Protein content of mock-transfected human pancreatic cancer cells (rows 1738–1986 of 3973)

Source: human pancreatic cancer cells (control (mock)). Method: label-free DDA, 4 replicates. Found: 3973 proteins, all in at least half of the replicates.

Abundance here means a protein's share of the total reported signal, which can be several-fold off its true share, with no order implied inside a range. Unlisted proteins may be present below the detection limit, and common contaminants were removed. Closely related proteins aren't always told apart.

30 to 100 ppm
{"Symbol": "ABCD3", "Accession": "P28288", "Name": "ATP-binding cassette sub-family D member 3"}
{"Symbol": "ACADS", "Accession": "P16219", "Name": "Short-chain specific acyl-CoA dehydrogenase, mitochondrial"}
{"Symbol": "ACOX3", "Accession": "O15254", "Name": "Peroxisomal acyl-coenzyme A oxidase 3"}
{"Symbol": "AKAP8L", "Accession": "Q9ULX6", "Name": "A-kinase anchor protein 8-like"}
{"Symbol": "ALDOC", "Accession": "P09972", "Name": "Fructose-bisphosphate aldolase C"}
{"Symbol": "ANAPC7", "Accession": "Q9UJX3", "Name": "Anaphase-promoting complex subunit 7"}
{"Symbol": "AP1B1", "Accession": "Q10567", "Name": "AP-1 complex subunit beta-1"}
{"Symbol": "AP3M1", "Accession": "Q9Y2T2", "Name": "AP-3 complex subunit mu-1"}
{"Symbol": "ARHGDIA", "Accession": "P52565", "Name": "Rho GDP-dissociation inhibitor 1"}
{"Symbol": "ARHGEF11", "Accession": "O15085", "Name": "Rho guanine nucleotide exchange factor 11"}
{"Symbol": "ARSB", "Accession": "P15848", "Name": "Arylsulfatase B"}
{"Symbol": "ASH2L", "Accession": "Q9UBL3", "Name": "Set1/Ash2 histone methyltransferase complex subunit ASH2"}
{"Symbol": "ATAD2", "Accession": "Q6PL18", "Name": "ATPase family AAA domain-containing protein 2"}
{"Symbol": "ATP6V1C1", "Accession": "P21283", "Name": "V-type proton ATPase subunit C 1"}
{"Symbol": "BAZ1A", "Accession": "Q9NRL2", "Name": "Bromodomain adjacent to zinc finger domain protein 1A"}
{"Symbol": "BICD2", "Accession": "Q8TD16", "Name": "Protein bicaudal D homolog 2"}
{"Symbol": "BPNT2", "Accession": "Q9NX62", "Name": "Golgi-resident adenosine 3',5'-bisphosphate 3'-phosphatase"}
{"Symbol": "CA14", "Accession": "Q9ULX7", "Name": "Carbonic anhydrase 14"}
{"Symbol": "CANT1", "Accession": "Q8WVQ1", "Name": "Soluble calcium-activated nucleotidase 1"}
{"Symbol": "CARS1", "Accession": "P49589", "Name": "Cysteine--tRNA ligase, cytoplasmic"}
{"Symbol": "CCDC86", "Accession": "Q9H6F5", "Name": "Coiled-coil domain-containing protein 86"}
{"Symbol": "CDC40", "Accession": "O60508", "Name": "Pre-mRNA-processing factor 17"}
{"Symbol": "CDK5RAP1", "Accession": "Q96SZ6", "Name": "Mitochondrial tRNA methylthiotransferase CDK5RAP1"}
{"Symbol": "CENPC", "Accession": "Q03188", "Name": "Centromere protein C"}
{"Symbol": "CEP170", "Accession": "Q5SW79", "Name": "Centrosomal protein of 170 kDa"}
{"Symbol": "CFL2", "Accession": "Q9Y281", "Name": "Cofilin-2"}
{"Symbol": "CHD1", "Accession": "O14646", "Name": "Chromodomain-helicase-DNA-binding protein 1"}
{"Symbol": "CHD1L", "Accession": "Q86WJ1", "Name": "Chromodomain-helicase-DNA-binding protein 1-like"}
{"Symbol": "CHD2", "Accession": "O14647", "Name": "Chromodomain-helicase-DNA-binding protein 2"}
{"Symbol": "CHMP1B", "Accession": "Q7LBR1", "Name": "Charged multivesicular body protein 1b"}
{"Symbol": "CLCC1", "Accession": "Q96S66", "Name": "Chloride channel CLIC-like protein 1"}
{"Symbol": "CLPTM1", "Accession": "O96005", "Name": "Putative lipid scramblase CLPTM1"}
{"Symbol": "CLPTM1L", "Accession": "Q96KA5", "Name": "Lipid scramblase CLPTM1L"}
{"Symbol": "CMAS", "Accession": "Q8NFW8", "Name": "N-acylneuraminate cytidylyltransferase"}
{"Symbol": "CNN2", "Accession": "Q99439", "Name": "Calponin-2"}
{"Symbol": "CNN3", "Accession": "Q15417", "Name": "Calponin-3"}
{"Symbol": "COG2", "Accession": "Q14746", "Name": "Conserved oligomeric Golgi complex subunit 2"}
{"Symbol": "COIL", "Accession": "P38432", "Name": "Coilin"}
{"Symbol": "COPE", "Accession": "O14579", "Name": "Coatomer subunit epsilon"}
{"Symbol": "COQ8B", "Accession": "Q96D53", "Name": "Atypical kinase COQ8B, mitochondrial"}
{"Symbol": "CORO1C", "Accession": "Q9ULV4", "Name": "Coronin-1C"}
{"Symbol": "COX7A2L", "Accession": "O14548", "Name": "Cytochrome c oxidase subunit 7A2-like, mitochondrial"}
{"Symbol": "CRNKL1", "Accession": "Q9BZJ0", "Name": "Crooked neck-like protein 1"}
{"Symbol": "CSDE1", "Accession": "O75534", "Name": "Cold shock domain-containing protein E1"}
{"Symbol": "CSTF1", "Accession": "Q05048", "Name": "Cleavage stimulation factor subunit 1"}
{"Symbol": "CYBC1", "Accession": "Q9BQA9", "Name": "Cytochrome b-245 chaperone 1"}
{"Symbol": "CYFIP1", "Accession": "Q7L576", "Name": "Cytoplasmic FMR1-interacting protein 1"}
{"Symbol": "DBN1", "Accession": "Q16643", "Name": "Drebrin"}
{"Symbol": "DCAKD", "Accession": "Q8WVC6", "Name": "Dephospho-CoA kinase domain-containing protein"}
{"Symbol": "DDX49", "Accession": "Q9Y6V7", "Name": "Probable ATP-dependent RNA helicase DDX49"}
{"Symbol": "DDX51", "Accession": "Q8N8A6", "Name": "ATP-dependent RNA helicase DDX51"}
{"Symbol": "DHRS7B", "Accession": "Q6IAN0", "Name": "Dehydrogenase/reductase SDR family member 7B"}
{"Symbol": "DIMT1", "Accession": "Q9UNQ2", "Name": "Dimethyladenosine transferase"}
{"Symbol": "DLX2", "Accession": "Q07687", "Name": "Homeobox protein DLX-2"}
{"Symbol": "DNAJC9", "Accession": "Q8WXX5", "Name": "DnaJ homolog subfamily C member 9"}
{"Symbol": "DYNC1LI1", "Accession": "Q9Y6G9", "Name": "Cytoplasmic dynein 1 light intermediate chain 1"}
{"Symbol": "EHD4", "Accession": "Q9H223", "Name": "EH domain-containing protein 4"}
{"Symbol": "EIF4E", "Accession": "P06730", "Name": "Eukaryotic translation initiation factor 4E"}
{"Symbol": "EIF4H", "Accession": "Q15056", "Name": "Eukaryotic translation initiation factor 4H"}
{"Symbol": "EIF6", "Accession": "P56537", "Name": "Eukaryotic translation initiation factor 6"}
{"Symbol": "ELOB", "Accession": "Q15370", "Name": "Elongin-B"}
{"Symbol": "ESD", "Accession": "P10768", "Name": "S-formylglutathione hydrolase"}
{"Symbol": "ESF1", "Accession": "Q9H501", "Name": "ESF1 homolog"}
{"Symbol": "EXOSC2", "Accession": "Q13868", "Name": "Exosome complex component RRP4"}
{"Symbol": "EXOSC5", "Accession": "Q9NQT4", "Name": "Exosome complex component RRP46"}
{"Symbol": "EXOSC9", "Accession": "Q06265", "Name": "Exosome complex component RRP45"}
{"Symbol": "F11R", "Accession": "Q9Y624", "Name": "Junctional adhesion molecule A"}
{"Symbol": "FAHD1", "Accession": "Q6P587", "Name": "Oxaloacetate tautomerase FAHD1, mitochondrial"}
{"Symbol": "FAM20B", "Accession": "O75063", "Name": "Glycosaminoglycan xylosylkinase"}
{"Symbol": "FAM3C", "Accession": "Q92520", "Name": "Protein FAM3C"}
{"Symbol": "FEN1", "Accession": "P39748", "Name": "Flap endonuclease 1"}
{"Symbol": "FKBP8", "Accession": "Q14318", "Name": "Peptidyl-prolyl cis-trans isomerase FKBP8"}
{"Symbol": "FLAD1", "Accession": "Q8NFF5", "Name": "FAD synthase"}
{"Symbol": "FNBP4", "Accession": "Q8N3X1", "Name": "Formin-binding protein 4"}
{"Symbol": "FXR2", "Accession": "P51116", "Name": "RNA-binding protein FXR2"}
{"Symbol": "GDAP1", "Accession": "Q8TB36", "Name": "Ganglioside-induced differentiation-associated protein 1"}
{"Symbol": "GFM2", "Accession": "Q969S9", "Name": "Ribosome-releasing factor 2, mitochondrial"}
{"Symbol": "GGT1", "Accession": "P19440", "Name": "Glutathione hydrolase 1 proenzyme"}
{"Symbol": "GK", "Accession": "P32189", "Name": "Glycerol kinase"}
{"Symbol": "GLA", "Accession": "P06280", "Name": "Alpha-galactosidase A"}
{"Symbol": "GLO1", "Accession": "Q04760", "Name": "Lactoylglutathione lyase"}
{"Symbol": "GNB2", "Accession": "P62879", "Name": "Guanine nucleotide-binding protein G(I)/G(S)/G(T) subunit beta-2"}
{"Symbol": "GOLGA2", "Accession": "Q08379", "Name": "Golgin subfamily A member 2"}
{"Symbol": "GOLIM4", "Accession": "O00461", "Name": "Golgi integral membrane protein 4"}
{"Symbol": "GPATCH4", "Accession": "Q5T3I0", "Name": "G patch domain-containing protein 4"}
{"Symbol": "GRHPR", "Accession": "Q9UBQ7", "Name": "Glyoxylate reductase/hydroxypyruvate reductase"}
{"Symbol": "GSPT1", "Accession": "P15170", "Name": "Eukaryotic peptide chain release factor GTP-binding subunit ERF3A"}
{"Symbol": "GSTP1", "Accession": "P09211", "Name": "Glutathione S-transferase P"}
{"Symbol": "GTF3C3", "Accession": "Q9Y5Q9", "Name": "General transcription factor 3C polypeptide 3"}
{"Symbol": "GTPBP6", "Accession": "O43824", "Name": "Putative GTP-binding protein 6"}
{"Symbol": "HACL1", "Accession": "Q9UJ83", "Name": "2-hydroxyacyl-CoA lyase 1"}
{"Symbol": "HELLS", "Accession": "Q9NRZ9", "Name": "Lymphoid-specific helicase"}
{"Symbol": "HINT1", "Accession": "P49773", "Name": "Adenosine 5'-monophosphoramidase HINT1"}
{"Symbol": "HIP1", "Accession": "O00291", "Name": "Huntingtin-interacting protein 1"}
{"Symbol": "HLA-C", "Accession": "P10321", "Name": "HLA class I histocompatibility antigen, C alpha chain"}
{"Symbol": "HMOX1", "Accession": "P09601", "Name": "Heme oxygenase 1"}
{"Symbol": "HSCB", "Accession": "Q8IWL3", "Name": "Iron-sulfur cluster co-chaperone protein HscB"}
{"Symbol": "HSD17B8", "Accession": "Q92506", "Name": "(3R)-3-hydroxyacyl-CoA dehydrogenase"}
{"Symbol": "HSPB1", "Accession": "P04792", "Name": "Heat shock protein beta-1"}
{"Symbol": "IDE", "Accession": "P14735", "Name": "Insulin-degrading enzyme"}
{"Symbol": "IDH1", "Accession": "O75874", "Name": "Isocitrate dehydrogenase [NADP] cytoplasmic"}
{"Symbol": "INTS7", "Accession": "Q9NVH2", "Name": "Integrator complex subunit 7"}
{"Symbol": "ITGA6", "Accession": "P23229", "Name": "Integrin alpha-6"}
{"Symbol": "KGD4", "Accession": "P82909", "Name": "Alpha-ketoglutarate dehydrogenase component 4"}
{"Symbol": "KIF2A", "Accession": "O00139", "Name": "Kinesin-like protein KIF2A"}
{"Symbol": "LEMD2", "Accession": "Q8NC56", "Name": "LEM domain-containing protein 2"}
{"Symbol": "LIN7C", "Accession": "Q9NUP9", "Name": "Protein lin-7 homolog C"}
{"Symbol": "LMAN2L", "Accession": "Q9H0V9", "Name": "VIP36-like protein"}
{"Symbol": "LRRC47", "Accession": "Q8N1G4", "Name": "Leucine-rich repeat-containing protein 47"}
{"Symbol": "LYRM7", "Accession": "Q5U5X0", "Name": "Complex III assembly factor LYRM7"}
{"Symbol": "MAP1LC3B", "Accession": "Q9GZQ8", "Name": "Microtubule-associated protein 1 light chain 3 beta"}
{"Symbol": "MAP2K4", "Accession": "P45985", "Name": "Dual specificity mitogen-activated protein kinase kinase 4"}
{"Symbol": "MAPRE1", "Accession": "Q15691", "Name": "Microtubule-associated protein RP/EB family member 1"}
{"Symbol": "MARK1", "Accession": "Q9P0L2", "Name": "Serine/threonine-protein kinase MARK1"}
{"Symbol": "MBOAT7", "Accession": "Q96N66", "Name": "Membrane-bound acylglycerophosphatidylinositol O-acyltransferase MBOAT7"}
{"Symbol": "MED24", "Accession": "O75448", "Name": "Mediator of RNA polymerase II transcription subunit 24"}
{"Symbol": "METAP2", "Accession": "P50579", "Name": "Methionine aminopeptidase 2"}
{"Symbol": "MGAT1", "Accession": "P26572", "Name": "Alpha-1,3-mannosyl-glycoprotein 2-beta-N-acetylglucosaminyltransferase"}
{"Symbol": "MIX23", "Accession": "Q4VC31", "Name": "Protein MIX23"}
{"Symbol": "MMTAG2", "Accession": "Q9BU76", "Name": "Multiple myeloma tumor-associated protein 2"}
{"Symbol": "MMUT", "Accession": "P22033", "Name": "Methylmalonyl-CoA mutase, mitochondrial"}
{"Symbol": "MPC2", "Accession": "O95563", "Name": "Mitochondrial pyruvate carrier 2"}
{"Symbol": "MRM3", "Accession": "Q9HC36", "Name": "rRNA methyltransferase 3, mitochondrial"}
{"Symbol": "MRPL12", "Accession": "P52815", "Name": "Large ribosomal subunit protein bL12m"}
{"Symbol": "MRPL2", "Accession": "Q5T653", "Name": "Large ribosomal subunit protein uL2m"}
{"Symbol": "MRPL21", "Accession": "Q7Z2W9", "Name": "Large ribosomal subunit protein bL21m"}
{"Symbol": "MRPL22", "Accession": "Q9NWU5", "Name": "Large ribosomal subunit protein uL22m"}
{"Symbol": "MRPL30", "Accession": "Q8TCC3", "Name": "Large ribosomal subunit protein uL30m"}
{"Symbol": "MRPL54", "Accession": "Q6P161", "Name": "Large ribosomal subunit protein mL54"}
{"Symbol": "MRPS10", "Accession": "P82664", "Name": "Small ribosomal subunit protein uS10m"}
{"Symbol": "MRPS24", "Accession": "Q96EL2", "Name": "Small ribosomal subunit protein uS3m"}
{"Symbol": "MTCH1", "Accession": "Q9NZJ7", "Name": "Mitochondrial carrier homolog 1"}
{"Symbol": "MTFP1", "Accession": "Q9UDX5", "Name": "Mitochondrial fission process protein 1"}
{"Symbol": "MYEF2", "Accession": "Q9P2K5", "Name": "Myelin expression factor 2"}
{"Symbol": "MYL6", "Accession": "P60660", "Name": "Myosin light polypeptide 6"}
{"Symbol": "NAP1L1", "Accession": "P55209", "Name": "Nucleosome assembly protein 1-like 1"}
{"Symbol": "NAP1L4", "Accession": "Q99733", "Name": "Nucleosome assembly protein 1-like 4"}
{"Symbol": "NAPA", "Accession": "P54920", "Name": "Alpha-soluble NSF attachment protein"}
{"Symbol": "NDUFAF3", "Accession": "Q9BU61", "Name": "NADH dehydrogenase [ubiquinone] 1 alpha subcomplex assembly factor 3"}
{"Symbol": "NDUFB11", "Accession": "Q9NX14", "Name": "NADH dehydrogenase [ubiquinone] 1 beta subcomplex subunit 11, mitochondrial"}
{"Symbol": "NDUFC2", "Accession": "O95298", "Name": "NADH dehydrogenase [ubiquinone] 1 subunit C2"}
{"Symbol": "NDUFV2", "Accession": "P19404", "Name": "NADH dehydrogenase [ubiquinone] flavoprotein 2, mitochondrial"}
{"Symbol": "NIBAN2", "Accession": "Q96TA1", "Name": "Protein Niban 2"}
{"Symbol": "NLN", "Accession": "Q9BYT8", "Name": "Neurolysin, mitochondrial"}
{"Symbol": "NOA1", "Accession": "Q8NC60", "Name": "Nitric oxide-associated protein 1"}
{"Symbol": "NPC2", "Accession": "P61916", "Name": "NPC intracellular cholesterol transporter 2"}
{"Symbol": "NUDT5", "Accession": "Q9UKK9", "Name": "ADP-sugar pyrophosphatase"}
{"Symbol": "NUP43", "Accession": "Q8NFH3", "Name": "Nucleoporin Nup43"}
{"Symbol": "OGFR", "Accession": "Q9NZT2", "Name": "Opioid growth factor receptor"}
{"Symbol": "PACSIN3", "Accession": "Q9UKS6", "Name": "Protein kinase C and casein kinase substrate in neurons protein 3"}
{"Symbol": "PARS2", "Accession": "Q7L3T8", "Name": "Probable proline--tRNA ligase, mitochondrial"}
{"Symbol": "PCF11", "Accession": "O94913", "Name": "Pre-mRNA cleavage complex 2 protein Pcf11"}
{"Symbol": "PCNP", "Accession": "Q8WW12", "Name": "PEST proteolytic signal-containing nuclear protein"}
{"Symbol": "PDAP1", "Accession": "Q13442", "Name": "28 kDa heat- and acid-stable phosphoprotein"}
{"Symbol": "PEX14", "Accession": "O75381", "Name": "Peroxisomal membrane protein PEX14"}
{"Symbol": "PFKM", "Accession": "P08237", "Name": "ATP-dependent 6-phosphofructokinase, muscle type"}
{"Symbol": "PHF2", "Accession": "O75151", "Name": "Lysine-specific demethylase PHF2"}
{"Symbol": "PIGS", "Accession": "Q96S52", "Name": "GPI-anchor transamidase component PIGS"}
{"Symbol": "PIN1", "Accession": "Q13526", "Name": "Peptidyl-prolyl cis-trans isomerase NIMA-interacting 1"}
{"Symbol": "PLBD2", "Accession": "Q8NHP8", "Name": "Putative phospholipase B-like 2"}
{"Symbol": "PLEKHH3", "Accession": "Q7Z736", "Name": "Pleckstrin homology domain-containing family H member 3"}
{"Symbol": "POGLUT1", "Accession": "Q8NBL1", "Name": "Protein O-glucosyltransferase 1"}
{"Symbol": "POLD1", "Accession": "P28340", "Name": "DNA polymerase delta catalytic subunit"}
{"Symbol": "PPOX", "Accession": "P50336", "Name": "Protoporphyrinogen oxidase"}
{"Symbol": "PPP1R12A", "Accession": "O14974", "Name": "Protein phosphatase 1 regulatory subunit 12A"}
{"Symbol": "PPP3CA", "Accession": "Q08209", "Name": "Protein phosphatase 3 catalytic subunit alpha"}
{"Symbol": "PRMT5", "Accession": "O14744", "Name": "Protein arginine N-methyltransferase 5"}
{"Symbol": "PSMB3", "Accession": "P49720", "Name": "Proteasome subunit beta type-3"}
{"Symbol": "PSMB6", "Accession": "P28072", "Name": "Proteasome subunit beta type-6"}
{"Symbol": "PSMD14", "Accession": "O00487", "Name": "26S proteasome non-ATPase regulatory subunit 14"}
{"Symbol": "QSOX2", "Accession": "Q6ZRP7", "Name": "Sulfhydryl oxidase 2"}
{"Symbol": "RAB32", "Accession": "Q13637", "Name": "Ras-related protein Rab-32"}
{"Symbol": "RBBP5", "Accession": "Q15291", "Name": "Retinoblastoma-binding protein 5"}
{"Symbol": "RBBP7", "Accession": "Q16576", "Name": "Histone-binding protein RBBP7"}
{"Symbol": "RBM19", "Accession": "Q9Y4C8", "Name": "Probable RNA-binding protein 19"}
{"Symbol": "RBM22", "Accession": "Q9NW64", "Name": "Pre-mRNA-splicing factor RBM22"}
{"Symbol": "RBM27", "Accession": "Q9P2N5", "Name": "RNA-binding protein 27"}
{"Symbol": "RCL1", "Accession": "Q9Y2P8", "Name": "RNA 3'-terminal phosphate cyclase-like protein"}
{"Symbol": "RFC3", "Accession": "P40938", "Name": "Replication factor C subunit 3"}
{"Symbol": "RNF2", "Accession": "Q99496", "Name": "E3 ubiquitin-protein ligase RING2"}
{"Symbol": "RNF40", "Accession": "O75150", "Name": "E3 ubiquitin-protein ligase BRE1B"}
{"Symbol": "RPA3", "Accession": "P35244", "Name": "Replication protein A 14 kDa subunit"}
{"Symbol": "RPL7L1", "Accession": "Q6DKI1", "Name": "Ribosomal protein uL30-like"}
{"Symbol": "RPS21", "Accession": "P63220", "Name": "Small ribosomal subunit protein eS21"}
{"Symbol": "RRAGC", "Accession": "Q9HB90", "Name": "Ras-related GTP-binding protein C"}
{"Symbol": "RRP8", "Accession": "O43159", "Name": "Ribosomal RNA-processing protein 8"}
{"Symbol": "RSL24D1", "Accession": "Q9UHA3", "Name": "Probable ribosome biogenesis protein RLP24"}
{"Symbol": "RTN2", "Accession": "O75298", "Name": "Reticulon-2"}
{"Symbol": "RTRAF", "Accession": "Q9Y224", "Name": "RNA transcription, translation and transport factor protein"}
{"Symbol": "SCAMP2", "Accession": "O15127", "Name": "Secretory carrier-associated membrane protein 2"}
{"Symbol": "SCO2", "Accession": "O43819", "Name": "Protein SCO2 homolog, mitochondrial"}
{"Symbol": "SCPEP1", "Accession": "Q9HB40", "Name": "Retinoid-inducible serine carboxypeptidase"}
{"Symbol": "SDSL", "Accession": "Q96GA7", "Name": "Serine dehydratase-like"}
{"Symbol": "SF3B5", "Accession": "Q9BWJ5", "Name": "Splicing factor 3B subunit 5"}
{"Symbol": "SGPL1", "Accession": "O95470", "Name": "Sphingosine-1-phosphate lyase 1"}
{"Symbol": "SIL1", "Accession": "Q9H173", "Name": "Nucleotide exchange factor SIL1"}
{"Symbol": "SLC25A15", "Accession": "Q9Y619", "Name": "Mitochondrial ornithine transporter 1"}
{"Symbol": "SLC25A20", "Accession": "O43772", "Name": "Mitochondrial carnitine/acylcarnitine carrier protein"}
{"Symbol": "SLC25A25", "Accession": "Q6KCM7", "Name": "Mitochondrial adenyl nucleotide antiporter SLC25A25"}
{"Symbol": "SLC25A6", "Accession": "P12236", "Name": "ADP/ATP translocase 3"}
{"Symbol": "SLC6A9", "Accession": "P48067", "Name": "Sodium- and chloride-dependent glycine transporter 1"}
{"Symbol": "SNTB2", "Accession": "Q13425", "Name": "Beta-2-syntrophin"}
{"Symbol": "SNX13", "Accession": "Q9Y5W8", "Name": "Sorting nexin-13"}
{"Symbol": "SPRY1", "Accession": "O43609", "Name": "Protein sprouty homolog 1"}
{"Symbol": "SRBD1", "Accession": "Q8N5C6", "Name": "S1 RNA-binding domain-containing protein 1"}
{"Symbol": "SRM", "Accession": "P19623", "Name": "Spermidine synthase"}
{"Symbol": "SRSF11", "Accession": "Q05519", "Name": "Serine/arginine-rich splicing factor 11"}
{"Symbol": "SRSF5", "Accession": "Q13243", "Name": "Serine/arginine-rich splicing factor 5"}
{"Symbol": "STX12", "Accession": "Q86Y82", "Name": "Syntaxin-12"}
{"Symbol": "STX18", "Accession": "Q9P2W9", "Name": "Syntaxin-18"}
{"Symbol": "SWAP70", "Accession": "Q9UH65", "Name": "Switch-associated protein 70"}
{"Symbol": "SYNGR2", "Accession": "O43760", "Name": "Synaptogyrin-2"}
{"Symbol": "SYVN1", "Accession": "Q86TM6", "Name": "E3 ubiquitin-protein ligase synoviolin"}
{"Symbol": "TBC1D5", "Accession": "Q92609", "Name": "TBC1 domain family member 5"}
{"Symbol": "TBRG4", "Accession": "Q969Z0", "Name": "FAST kinase domain-containing protein 4"}
{"Symbol": "TEX2", "Accession": "Q8IWB9", "Name": "Testis-expressed protein 2"}
{"Symbol": "TFB1M", "Accession": "Q8WVM0", "Name": "Dimethyladenosine transferase 1, mitochondrial"}
{"Symbol": "TGOLN2", "Accession": "O43493", "Name": "Trans-Golgi network integral membrane protein 2"}
{"Symbol": "THOC3", "Accession": "Q96J01", "Name": "THO complex subunit 3"}
{"Symbol": "TOR1A", "Accession": "O14656", "Name": "Torsin-1A"}
{"Symbol": "TOR1B", "Accession": "O14657", "Name": "Torsin-1B"}
{"Symbol": "TPP2", "Accession": "P29144", "Name": "Tripeptidyl-peptidase 2"}
{"Symbol": "TPT1", "Accession": "P13693", "Name": "Translationally-controlled tumor protein"}
{"Symbol": "TRA2A", "Accession": "Q13595", "Name": "Transformer-2 protein homolog alpha"}
{"Symbol": "TRIM4", "Accession": "Q9C037", "Name": "E3 ubiquitin-protein ligase TRIM4"}
{"Symbol": "TRIR", "Accession": "Q9BQ61", "Name": "Telomerase RNA component interacting RNase"}
{"Symbol": "TSPO", "Accession": "P30536", "Name": "Translocator protein"}
{"Symbol": "UACA", "Accession": "Q9BZF9", "Name": "Uveal autoantigen with coiled-coil domains and ankyrin repeats"}
{"Symbol": "UBA2", "Accession": "Q9UBT2", "Name": "SUMO-activating enzyme subunit 2"}
{"Symbol": "UBAP2L", "Accession": "Q14157", "Name": "Ubiquitin-associated protein 2-like"}
{"Symbol": "UBE2N", "Accession": "P61088", "Name": "Ubiquitin-conjugating enzyme E2 N"}
{"Symbol": "UPF1", "Accession": "Q92900", "Name": "Regulator of nonsense transcripts 1"}
{"Symbol": "UPF3B", "Accession": "Q9BZI7", "Name": "Regulator of nonsense transcripts 3B"}
{"Symbol": "USP36", "Accession": "Q9P275", "Name": "Ubiquitin carboxyl-terminal hydrolase 36"}
{"Symbol": "USP48", "Accession": "Q86UV5", "Name": "Ubiquitin carboxyl-terminal hydrolase 48"}
{"Symbol": "UTP25", "Accession": "Q68CQ4", "Name": "U3 small nucleolar RNA-associated protein 25 homolog"}
{"Symbol": "VAMP7", "Accession": "P51809", "Name": "Vesicle-associated membrane protein 7"}
{"Symbol": "VPS13A", "Accession": "Q96RL7", "Name": "Intermembrane lipid transfer protein VPS13A"}
{"Symbol": "VPS26A", "Accession": "O75436", "Name": "Vacuolar protein sorting-associated protein 26A"}
{"Symbol": "VPS45", "Accession": "Q9NRW7", "Name": "Vacuolar protein sorting-associated protein 45"}
{"Symbol": "VRK1", "Accession": "Q99986", "Name": "Serine/threonine-protein kinase VRK1"}
{"Symbol": "WASH2P", "Accession": "Q6VEQ5", "Name": "WAS protein family homolog 2"}
{"Symbol": "WDR74", "Accession": "Q6RFH5", "Name": "WD repeat-containing protein 74"}
{"Symbol": "WRNIP1", "Accession": "Q96S55", "Name": "ATPase WRNIP1"}
{"Symbol": "XXYLT1", "Accession": "Q8NBI6", "Name": "Xyloside xylosyltransferase 1"}
{"Symbol": "YKT6", "Accession": "O15498", "Name": "Synaptobrevin homolog YKT6"}
{"Symbol": "ZC3HC1", "Accession": "Q86WB0", "Name": "Zinc finger C3HC-type protein 1"}
{"Symbol": "ZFR", "Accession": "Q96KR1", "Name": "Zinc finger RNA-binding protein"}
{"Symbol": "ZNF207", "Accession": "O43670", "Name": "BUB3-interacting and GLEBS motif-containing protein ZNF207"}